Title: Bos taurus Ubiquitin carboxyl-terminal hydrolase 15 (USP15)

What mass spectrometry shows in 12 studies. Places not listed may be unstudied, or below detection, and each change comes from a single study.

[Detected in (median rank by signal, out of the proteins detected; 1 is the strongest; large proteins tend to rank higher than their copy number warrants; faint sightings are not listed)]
arcuate nucleus [no. 1200 of 4300 (1 study)]
granulosa cells [no. 1300 of 4100 (1 study)]
kidney [no. 1600 of 5200 (1 study)]
submandibular gland [no. 1300 of 3100 (1 study)]
rumen epithelium [no. 1400 of 3000 (1 study)]
blastocyst [no. 1600 of 2300 (1 study)]
MDBK cells (Bos taurus with Caprine alphaherpesvirus 1) [no. 1900 of 3100 (1 study)]
MDBK cells [no. 1900 of 3100 (1 study)]
myoblasts [no. 2400 of 4800 (1 study)]
anterior pituitary [no. 2200 of 3800 (1 study)]
testis [no. 2400 of 4400 (1 study)]

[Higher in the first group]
heat inactivation after EV depletion vs heat inactivation before EV depletion — small extracellular vesicles isolated by ultracentrifugation from foetal bovine serum — 2.3-fold (n=3)

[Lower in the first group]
conventional differentiation medium vs undifferentiated myoblasts in myoblast medium — primary bovine myoblast lines derived from skeletal muscle and expanded in culture — 1.4-fold (n=2)

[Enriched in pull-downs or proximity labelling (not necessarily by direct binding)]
anti-alpha4s pull-down vs OX8 control antibody pull-down — immunoprecipitates from bovine testis — 6.7-fold (n=4)